**PF3D7_1427300 – t-SNARE coiled-coil homology domain-containing protein in Plasmodium falciparum [Q8ILJ1]**

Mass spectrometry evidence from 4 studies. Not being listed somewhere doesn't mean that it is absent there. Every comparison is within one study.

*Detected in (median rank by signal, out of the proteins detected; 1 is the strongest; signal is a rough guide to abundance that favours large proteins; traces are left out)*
- gametocytes	#980 of 4300 (1 study)
- cultured cells	#1000 of 3800 (2 studies, 540 to 1500)
- asexual blood stage (Plasmodium falciparum with Homo sapiens)	#2600 of 5900 (1 study)

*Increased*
- GID2 knockout vs wild type — Plasmodium falciparum parasites in cultured human red blood cells, whole cell lysate — 1.8x (n=5)
- GD1 knockout vs wild type, day 5 — Plasmodium falciparum gametocytes in cultured human red blood cells — 1.6x (n=5)

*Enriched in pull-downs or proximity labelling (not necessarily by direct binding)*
- rapalog-induced miniTurbo recruitment to PfVAP vs no rapalog — streptavidin pull-downs from Plasmodium falciparum 3D7 blood-stage parasites expressing 2xFKBP-PfVAP and FRB-miniTurbo — 3.6x (n=3)